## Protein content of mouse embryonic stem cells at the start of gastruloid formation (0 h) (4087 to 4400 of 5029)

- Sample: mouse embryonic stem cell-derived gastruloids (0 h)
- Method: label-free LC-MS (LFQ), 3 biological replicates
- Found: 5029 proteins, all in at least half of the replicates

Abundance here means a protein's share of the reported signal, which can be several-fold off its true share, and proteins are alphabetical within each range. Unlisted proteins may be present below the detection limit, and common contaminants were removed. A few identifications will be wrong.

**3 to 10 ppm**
- 1810030O07Rik – Uncharacterized protein CXorf38 homolog [Q8C5K5]
- Abhd10 – Palmitoyl-protein thioesterase ABHD10, mitochondrial [Q6PE15]
- Abitram – Protein Abitram [Q80ZQ9]
- Abraxas2 – BRISC complex subunit Abraxas 2 [Q3TCJ1]
- Actr10 – Actin-related protein 10 [Q9QZB7]
- Adam10 – Disintegrin and metalloproteinase domain-containing protein 10 [O35598]
- Add3 – Gamma-adducin [Q9QYB5]
- Aftph – Aftiphilin [Q80WT5]
- Agap1 – Arf-GAP with GTPase, ANK repeat and PH domain-containing protein 1 [Q8BXK8]
- Agl – Glycogen debranching enzyme [A0A0G2JGI9]
- Ajuba – LIM domain-containing protein ajuba [Q91XC0]
- Alg11 – GDP-Man:Man(3)GlcNAc(2)-PP-Dol alpha-1,2-mannosyltransferase [Q3TZM9]
- Anapc10 – Anaphase-promoting complex subunit 10 [Q8K2H6]
- Anxa3 – Annexin A3 [O35639]
- Apmap – Adipocyte plasma membrane-associated protein [Q9D7N9]
- Arhgef18 – Rho guanine nucleotide exchange factor 18 [Q6P9R4]
- Arxes2/Arxes1 – Adipocyte-related X-chromosome expressed sequence 2 [C0HK80]
- Atf1 – Cyclic AMP-dependent transcription factor ATF-1 [P81269]
- Atg16l1 – Autophagy-related protein 16-1 [Q8C0J2]
- Atg7 – Ubiquitin-like modifier-activating enzyme ATG7 [Q9D906]
- Atp11b – Phospholipid-transporting ATPase IF [Q6DFW5]
- Bcs1l – Mitochondrial chaperone BCS1 [Q9CZP5]
- Bnip3l – BCL2/adenovirus E1B 19 kDa protein-interacting protein 3-like [Q9Z2F7]
- Brd7 – Bromodomain-containing protein 7 [O88665]
- Brms1l – Breast cancer metastasis-suppressor 1-like protein [Q3U1T3]
- Camsap1 – Calmodulin-regulated spectrin-associated protein 1 [A2AHC3]
- Cars2 – Probable cysteine--tRNA ligase, mitochondrial [Q8BYM8]
- Casp6 – Caspase-6 [O08738]
- Ccdc137 – Coiled-coil domain-containing protein 137 [Q8R0K4]
- Ccdc51 – Mitochondrial potassium channel [Q3URS9]
- Ccnl1 – Cyclin-L1 [Q52KE7]
- Cdc42ep4 – Cdc42 effector protein 4 [Q9JM96]
- Cdca3 – Cell division cycle-associated protein 3 [Q99M54]
- Cdca7l – Cell division cycle-associated 7-like protein [Q922M5]
- Cdk5rap2 – CDK5 regulatory subunit-associated protein 2 [Q8K389]
- Cep85 – Centrosomal protein of 85 kDa [Q8BMK0]
- Cert1 – Ceramide transfer protein [Q9EQG9]
- Cetn2 – Centrin-2 [Q9R1K9]
- Chchd4 – Mitochondrial intermembrane space import and assembly protein 40 [Q8VEA4]
- Chmp2b – Charged multivesicular body protein 2b [Q8BJF9]
- Clcn5 – H(+)/Cl(-) exchange transporter 5 [Q9WVD4]
- Clgn – Calmegin [P52194]
- Cmtm7 – CKLF-like MARVEL transmembrane domain-containing protein 7 [Q9ESD6]
- Cnot4 – CCR4-NOT transcription complex subunit 4 [Q8BT14]
- Cnpy4 – Protein canopy homolog 4 [Q8BQ47]
- Commd9 – COMM domain-containing protein 9 [Q8K2Q0]
- Coq7 – NADPH-dependent 3-demethoxyubiquinone 3-hydroxylase, mitochondrial [P97478]
- Crabp2 – Cellular retinoic acid-binding protein 2 [P22935]
- Crip1 – Cysteine-rich protein 1 [P63254]
- Csnk1g1 – Casein kinase I isoform gamma-1 [Q8BTH8]
- Cul7 – Cullin-7 [Q8VE73]
- Custos – Protein CUSTOS [Q3UY34]
- Cwc25 – Pre-mRNA-splicing factor CWC25 homolog [Q9DBF7]
- Cxadr – Coxsackievirus and adenovirus receptor homolog [P97792]
- D2hgdh – D-2-hydroxyglutarate dehydrogenase, mitochondrial [Q8CIM3]
- Dag1 – Dystroglycan 1 [Q62165]
- Dalrd3 – DALR anticodon-binding domain-containing protein 3 [Q6PJN8]
- Dcaf4 – DDB1- and CUL4-associated factor 4 [Q99LF7]
- Dctd – Deoxycytidylate deaminase [Q8K2D6]
- Dennd10 – DENN domain-containing protein 10 [Q9D8N2]
- Dgcr8 – Microprocessor complex subunit DGCR8 [Q9EQM6]
- Dhdh – Trans-1,2-dihydrobenzene-1,2-diol dehydrogenase [Q9DBB8]
- Dhrs13 – Dehydrogenase/reductase SDR family member 13 [Q5SS80]
- Diaph3 – Protein diaphanous homolog 3 [Q9Z207]
- Dmd – Dystrophin [P11531]
- Dnajb12 – DnaJ homolog subfamily B member 12 [Q9QYI4]
- Dnajc5 – DnaJ homolog subfamily C member 5 [P60904]
- Dpcd – Protein DPCD [Q8BPA8]
- Drosha – Ribonuclease 3 [Q5HZJ0]
- Dsg2 – Desmoglein-2 [O55111]
- Dym – Dymeclin [Q8CHY3]
- Ehbp1 – EH domain-binding protein 1 [Q69ZW3]
- Eloa – Elongin-A [Q8CB77]
- Emc4 – ER membrane protein complex subunit 4 [Q9CZX9]
- Endog – Endonuclease G, mitochondrial [O08600]
- Enox1 – Ecto-NOX disulfide-thiol exchanger 1 [Q8BHR2]
- Ercc2 – General transcription and DNA repair factor IIH helicase subunit XPD [O08811]
- Ergic2 – Endoplasmic reticulum-Golgi intermediate compartment protein 2 [Q9CR89]
- Erlec1 – Endoplasmic reticulum lectin 1 [Q8VEH8]
- Etnk1 – Ethanolamine kinase 1 [Q9D4V0]
- Exoc2 – Exocyst complex component 2 [Q9D4H1]
- Exoc6b – Exocyst complex component 6B [A6H5Z3]
- Farp1 – FERM, ARHGEF and pleckstrin domain-containing protein 1 [F8VPU2]
- Fbxo42 – F-box only protein 42 [Q6PDJ6]
- Fbxo6 – F-box only protein 6 [Q9QZN4]
- Fbxo7 – F-box only protein 7 [Q3U7U3]
- Fem1b – Protein fem-1 homolog B [Q9Z2G0]
- Firrm – FIGNL1-interacting regulator of recombination and mitosis [Q3TQQ9]
- Flcn – Folliculin [Q8QZS3]
- Fndc3a – Fibronectin type-III domain-containing protein 3A [Q8BX90]
- Foxred1 – FAD-dependent oxidoreductase domain-containing protein 1 [Q3TQB2]
- Fxn – Frataxin, mitochondrial [O35943]
- Fyttd1 – UAP56-interacting factor [Q91Z49]
- Gabpb2 – GA-binding protein subunit beta-2 [P81069]
- Gba1 – Lysosomal acid glucosylceramidase [P17439]
- Gdf3 – Growth/differentiation factor 3 [Q07104]
- Gga1 – ADP-ribosylation factor-binding protein GGA1 [Q8R0H9]
- Gigyf1 – GRB10-interacting GYF protein 1 [Q99MR1]
- Gmnn – Geminin [O88513]
- Gnaq – Guanine nucleotide-binding protein G(q) subunit alpha [P21279]
- Gng12 – Guanine nucleotide-binding protein G(I)/G(S)/G(O) subunit gamma-12 [Q9DAS9]
- Gon4l – GON-4-like protein [Q9DB00]
- Gpaa1 – GPI-anchor transamidase component GPAA1 [Q9WTK3]
- Gpc4 – Glypican-4 [P51655]
- Grpel2 – GrpE protein homolog 2, mitochondrial [O88396]
- Gstp2 – Glutathione S-transferase P 2 [P46425]
- Gtf2h2 – General transcription factor IIH subunit 2 [Q9JIB4]
- Hif1an – Hypoxia-inducible factor 1-alpha inhibitor [Q8BLR9]
- Hjurp – Holliday junction recognition protein [Q6PG16]
- Hltf – Helicase-like transcription factor [Q6PCN7]
- Hmga2 – High mobility group protein HMGI-C [P52927]
- Hook2 – Protein Hook homolog 2 [Q7TMK6]
- Hpdl – 4-hydroxyphenylpyruvate dioxygenase-like protein [Q8K248]
- Hras – GTPase HRas [Q61411]
- Hs2st1 – Heparan sulfate 2-O-sulfotransferase 1 [Q8R3H7]
- Hspa4l – Heat shock 70 kDa protein 4L [P48722]
- Iah1 – Isoamyl acetate-hydrolyzing esterase 1 homolog [Q9DB29]
- Ibtk – Inhibitor of Bruton tyrosine kinase [Q6ZPR6]
- Ice2 – Little elongation complex subunit 2 [Q3UZ18]
- Ifrd2 – Interferon-related developmental regulator 2 [Q9D8U0]
- Inpp5f – Phosphatidylinositide phosphatase SAC2 [Q8CDA1]
- Iqgap3 – IQ motif containing GTPase activating protein 3 [F8VQ29]
- Irf2bp1 – Interferon regulatory factor 2-binding protein 1 [Q8R3Y8]
- Irgm1 – Immunity-related GTPase family M protein 1 [Q60766]
- Itpr3 – Inositol 1,4,5-trisphosphate-gated calcium channel ITPR3 [P70227]
- Ivd – Isovaleryl-CoA dehydrogenase, mitochondrial [Q9JHI5]
- Kbtbd8 – Kelch repeat and BTB domain-containing protein 8 [Q3UQV5]
- Kdm2b – Lysine-specific demethylase 2B [Q6P1G2]
- Khdc3 – KH domain-containing protein 3 [Q9CWU5]
- Kif1a – Kinesin-like protein KIF1A [P33173]
- Klf5 – Krueppel-like factor 5 [Q9Z0Z7]
- Knstrn – Small kinetochore-associated protein [Q9D9Z1]
- Kyat1 – Kynurenine--oxoglutarate transaminase 1 [Q8BTY1]
- Lamtor5 – Ragulator complex protein LAMTOR5 [Q9D1L9]
- Ldb1 – LIM domain-binding protein 1 [P70662]
- Lef1 – Lymphoid enhancer-binding factor 1 [P27782]
- Limd2 – LIM domain-containing protein 2 [Q8BGB5]
- Lmtk2 – Serine/threonine-protein kinase LMTK2 [Q3TYD6]
- Lpp – Lipoma-preferred partner homolog [Q8BFW7]
- Lrch2 – Leucine-rich repeat and calponin homology domain-containing protein 2 [Q3UMG5]
- Lrp1 – Prolow-density lipoprotein receptor-related protein 1 [Q91ZX7]
- Lsr – Lipolysis-stimulated lipoprotein receptor [Q99KG5]
- Mafg – Transcription factor MafG [O54790]
- Manba – Beta-mannosidase [Q8K2I4]
- Map2k7 – Dual specificity mitogen-activated protein kinase kinase 7 [Q8CE90]
- Map4k5 – Mitogen-activated protein kinase kinase kinase kinase 5 [Q8BPM2]
- Mars2 – Methionine--tRNA ligase, mitochondrial [Q499X9]
- Mcl1 – Induced myeloid leukemia cell differentiation protein Mcl-1 homolog [P97287]
- Mcrs1 – Microspherule protein 1 [Q99L90]
- Med29 – Mediator of RNA polymerase II transcription subunit 29 [Q9DB91]
- Mettl5 – rRNA N(6)-adenosine-methyltransferase METTL5 [Q8K1A0]
- Mindy3 – Ubiquitin carboxyl-terminal hydrolase MINDY-3 [Q9CV28]
- Mkrn1 – RING-type E3 ubiquitin transferase [Q8C5B6]
- Mkrn2 – E3 ubiquitin-protein ligase makorin-2 [Q9ERV1]
- Mms22l – Protein MMS22-like [B1AUR6]
- Mrpl30 – Large ribosomal subunit protein uL30m [Q9D7N6]
- Mrpl32 – Large ribosomal subunit protein bL32m [Q9DCI9]
- Mrpl33 – Large ribosomal subunit protein bL33m [Q9CQP0]
- Mrpl42 – Large ribosomal subunit protein mL42 [Q9CPV3]
- Mrpl54 – Large ribosomal subunit protein mL54 [Q9CPW3]
- Mrps11 – Small ribosomal subunit protein uS11m [Q9DCA2]
- Mrps33 – Small ribosomal subunit protein mS33 [Q9D2R8]
- Mtch1 – Mitochondrial carrier homolog 1 [Q791T5]
- Mtmr2 – Phosphatidylinositol-3,5-bisphosphate 3-phosphatase MTMR2 [Q9Z2D1]
- Mtnd5 – NADH-ubiquinone oxidoreductase chain 5 [P03921]
- Naa38 – N-alpha-acetyltransferase 38, NatC auxiliary subunit [Q9D2U5]
- Natd1 – Protein NATD1 [Q9DBW3]
- Nbr1 – Next to BRCA1 gene 1 protein [P97432]
- Ndufa11 – NADH dehydrogenase [ubiquinone] 1 alpha subcomplex subunit 11 [Q9D8B4]
- Ndufaf5 – Arginine-hydroxylase NDUFAF5, mitochondrial [A2APY7]
- Ndufs6 – NADH dehydrogenase [ubiquinone] iron-sulfur protein 6, mitochondrial [P52503]
- Necap2 – Adaptin ear-binding coat-associated protein 2 [Q9D1J1]
- Nfx1 – Transcriptional repressor NF-X1 [B1AY10]
- Nhsl3 – NHS-like protein 3 [A2A7S8]
- Niban1 – Protein Niban 1 [Q3UW53]
- Noa1 – Nitric oxide-associated protein 1 [Q9JJG9]
- Nodal – Nodal [P43021]
- Nradd – Death domain-containing membrane protein NRADD [Q8CJ26]
- Nsmce3 – Non-structural maintenance of chromosomes element 3 homolog [Q9CPR8]
- Nt5c3a – Cytosolic 5'-nucleotidase 3A [Q9D020]
- Ntpcr – Cancer-related nucleoside-triphosphatase homolog [Q9CQA9]
- Osbpl8 – Oxysterol-binding protein-related protein 8 [B9EJ86]
- Otud7b – OTU domain-containing protein 7B [B2RUR8]
- Pan2 – PAN2-PAN3 deadenylation complex catalytic subunit Pan2 [Q8BGF7]
- Pank2 – Pantothenate kinase 2, mitochondrial [Q7M753]
- Pank4 – 4'-phosphopantetheine phosphatase [Q80YV4]
- Pard3 – Partitioning defective 3 homolog [Q99NH2]
- Paxip1 – PAX-interacting protein 1 [Q6NZQ4]
- Pcif1 – mRNA (2'-O-methyladenosine-N(6)-)-methyltransferase [P59114]
- Pde6d – Retinal rod rhodopsin-sensitive cGMP 3',5'-cyclic phosphodiesterase subunit delta [O55057]
- Pex1 – Peroxisomal ATPase PEX1 [Q5BL07]
- Pex11b – Peroxisomal membrane protein 11B [Q9Z210]
- Pgm2l1 – Glucose 1,6-bisphosphate synthase [Q8CAA7]
- Phactr4 – Phosphatase and actin regulator 4 [Q501J7]
- Phf14 – PHD finger protein 14 [Q9D4H9]
- Phf8 – Histone lysine demethylase PHF8 [Q80TJ7]
- Pigg – Phosphatidylinositol glycan anchor biosynthesis, class G [D3Z4I0]
- Pik3c2a – Phosphatidylinositol 4-phosphate 3-kinase C2 domain-containing subunit alpha [Q61194]
- Pik3cb – Phosphatidylinositol 4,5-bisphosphate 3-kinase catalytic subunit beta isoform [Q8BTI9]
- Pikfyve – 1-phosphatidylinositol 3-phosphate 5-kinase [Q9Z1T6]
- Pinx1 – PIN2/TERF1-interacting telomerase inhibitor 1 [Q9CZX5]
- Plaat3 – Phospholipase A and acyltransferase 3 [Q8R3U1]
- Pnisr – Arginine/serine-rich protein PNISR [A2AJT4]
- Pnma6e – PNMA family member 6E [A0A140LIU8]
- Pofut1 – GDP-fucose protein O-fucosyltransferase 1 [Q91ZW2]
- Pofut2 – GDP-fucose protein O-fucosyltransferase 2 [Q8VHI3]
- Polrmt – DNA-directed RNA polymerase, mitochondrial [Q8BKF1]
- Pomp – Proteasome maturation protein [Q9CQT5]
- Pop4 – Ribonuclease P protein subunit p29 [Q9CR08]
- Ppp1r12c – Protein phosphatase 1 regulatory subunit 12C [Q3UMT1]
- Ppp1r1a – Protein phosphatase 1 regulatory subunit 1A [Q9ERT9]
- Prkaa2 – 5'-AMP-activated protein kinase catalytic subunit alpha-2 [Q8BRK8]
- Prkaca – cAMP-dependent protein kinase catalytic subunit alpha [P05132]
- Prmt6 – Protein arginine N-methyltransferase 6 [Q6NZB1]
- Pros1 – Vitamin K-dependent protein S [Q08761]
- Prpf18 – Pre-mRNA-splicing factor 18 [Q8BM39]
- Prxl2b – Prostamide/prostaglandin F synthase [Q9DB60]
- Psmd10 – 26S proteasome non-ATPase regulatory subunit 10 [Q9Z2X2]
- Ptdss2 – Phosphatidylserine synthase 2 [Q9Z1X2]
- Ptpn12 – Tyrosine-protein phosphatase non-receptor type 12 [P35831]
- Pxdn – Peroxidasin homolog [Q3UQ28]
- Q3U6N9 – UPF0488 protein C8orf33 homolog
- Rab34 – Ras-related protein Rab-34 [Q64008]
- Rab4b – Ras-related protein Rab-4B [Q91ZR1]
- Rab8b – Ras-related protein Rab-8B [P61028]
- Rad1 – Cell cycle checkpoint protein RAD1 [Q9QWZ1]
- Rad51c – DNA repair protein RAD51 homolog 3 [Q924H5]
- Ralgps2 – Ras-specific guanine nucleotide-releasing factor RalGPS2 [Q9ERD6]
- Rbck1 – RanBP-type and C3HC4-type zinc finger-containing protein 1 [Q9WUB0]
- Rbmx2 – RNA-binding motif protein, X-linked 2 [Q8R0F5]
- Rcor1 – REST corepressor 1 [Q8CFE3]
- Rex2 – Reduced expression 2 [Q6NWW4]
- Rilpl1 – RILP-like protein 1 [Q9JJC6]
- Rnf138 – E3 ubiquitin-protein ligase RNF138 [Q9CQE0]
- Rnf25 – E3 ubiquitin-protein ligase RNF25 [Q9QZR0]
- Rpia – Ribose-5-phosphate isomerase [P47968]
- Rufy3 – Protein RUFY3 [Q9D394]
- Rxrg/Rxra – Retinoic acid receptor RXR-gamma [P28705]
- Scrn2 – Secernin-2 [Q8VCA8]
- Sdf2 – Stromal cell-derived factor 2 [Q9DCT5]
- Sel1l – Protein sel-1 homolog 1 [Q9Z2G6]
- Selenot – Thioredoxin reductase-like selenoprotein T [P62342]
- Senp1 – Sentrin-specific protease 1 [P59110]
- Sesn2 – Sestrin-2 [P58043]
- Sh3gl2 – Endophilin-A1 [Q62420]
- Shcbp1 – SHC SH2 domain-binding protein 1 [Q9Z179]
- Sigirr – Single Ig IL-1-related receptor [Q9JLZ8]
- Sik3 – Serine/threonine-protein kinase SIK3 [Q6P4S6]
- Slc25a31 – ADP/ATP translocase 4 [Q3V132]
- Slc27a4 – Long-chain fatty acid transport protein 4 [Q91VE0]
- Slc7a6os – Probable RNA polymerase II nuclear localization protein SLC7A6OS [Q7TPE5]
- Smpdl3b – Acid sphingomyelinase-like phosphodiesterase 3b [P58242]
- Smtn – Smoothelin [Q921U8]
- Smug1 – Single-strand selective monofunctional uracil DNA glycosylase [Q6P5C5]
- Snx18 – Sorting nexin-18 [Q91ZR2]
- Snx30 – Sorting nexin-30 [Q8CE50]
- Snx9 – Sorting nexin-9 [Q91VH2]
- Sp3 – Transcription factor Sp3 [O70494]
- Spart – Spartin [Q8R1X6]
- Spns1 – Protein spinster homolog 1 [Q8R0G7]
- Sptbn2 – Spectrin beta chain [Q68FG2]
- Stag3 – Cohesin subunit SA-3 [O70576]
- Stx6 – Syntaxin-6 [Q9JKK1]
- Stxbp1 – Syntaxin-binding protein 1 [O08599]
- Stxbp3 – Syntaxin-binding protein 3 [Q60770]
- Syk – Tyrosine-protein kinase SYK [P48025]
- Sypl1 – Synaptophysin-like protein 1 [O09117]
- Taf1c – TATA box-binding protein-associated factor RNA polymerase I subunit C [Q6PDZ2]
- Taf8 – Transcription initiation factor TFIID subunit 8 [Q9EQH4]
- Tatdn1 – Deoxyribonuclease TATDN1 [Q6P8M1]
- Tax1bp1 – Tax1-binding protein 1 homolog [Q3UKC1]
- Tbc1d10b – TBC1 domain family member 10B [Q8BHL3]
- Tbl1xr1 – F-box-like/WD repeat-containing protein TBL1XR1 [Q8BHJ5]
- Tent4b – Terminal nucleotidyltransferase 4B [Q68ED3]
- Tes – Testin [P47226]
- Tfdp1 – Transcription factor Dp-1 [Q08639]
- Tfeb – Transcription factor EB [Q9R210]
- Tgif1 – Homeobox protein TGIF1 [P70284]
- Tk1 – Thymidine kinase, cytosolic [P04184]
- Tle4/Tle1 – Transducin-like enhancer protein 4 [Q62441]
- Tlk1 – Serine/threonine-protein kinase tousled-like 1 [Q8C0V0]
- Tmt1a – AAM-B protein [Q5K4Q9]
- Tmtc3 – Protein O-mannosyl-transferase TMTC3 [Q8BRH0]
- Tnks1bp1 – 182 kDa tankyrase-1-binding protein [P58871]
- Top3a – DNA topoisomerase 3-alpha [O70157]
- Tp53rkb – EKC/KEOPS complex subunit Tp53rkb [Q99PW4]
- Trappc1 – Trafficking protein particle complex subunit 1 [Q5NCF2]
- Trappc6b – Trafficking protein particle complex subunit 6B [Q9D289]
- Trim32 – E3 ubiquitin-protein ligase TRIM32 [Q8CH72]
- Tsc2 – Tuberin [Q61037]
- Tsen15 – tRNA-splicing endonuclease subunit Sen15 [Q8R3W5]
- Ube2q1 – Ubiquitin-conjugating enzyme E2 Q1 [Q7TSS2]
- Ubxn6 – UBX domain-containing protein 6 [Q99PL6]
- Unk – RING finger protein unkempt homolog [Q8BL48]
- Urah – 5-hydroxyisourate hydrolase [Q9CRB3]
- Vipas39 – Spermatogenesis-defective protein 39 homolog [Q8BGQ1]
- Vps33a – Vacuolar protein sorting-associated protein 33A [Q9D2N9]
- Vps39 – Vam6/Vps39-like protein [Q8R5L3]
- Vps41 – Vacuolar protein sorting-associated protein 41 homolog [Q5KU39]
- Vwa8 – von Willebrand factor A domain-containing protein 8 [Q8CC88]
- Washc1 – WASH complex subunit 1 [Q8VDD8]
- Washc3 – WASH complex subunit 3 [Q9CR27]
- Wdr73 – Integrator complex assembly factor WDR73 [Q9CWR1]
- Wdr91 – WD repeat-containing protein 91 [Q7TMQ7]
- Wfs1 – Wolframin [P56695]
- Xxylt1 – Xyloside xylosyltransferase 1 [Q3U4G3]
- Zcchc10 – Zinc finger CCHC domain-containing protein 10 [Q9CX48]
- Zcchc9 – Zinc finger CCHC domain-containing protein 9 [Q8R1J3]
- Zdhhc13 – Palmitoyltransferase ZDHHC13 [Q9CWU2]
- Zfand1 – AN1-type zinc finger protein 1 [Q8BFR6]
- Zmat3 – Zinc finger matrin-type protein 3 [O54836]
- Znf346 – Zinc finger protein 346 [Q9R0B7]
- Znf516 – Zinc finger protein 516 [Q7TSH3]
- Znf687 – Zinc finger protein 687 [Q9D2D7]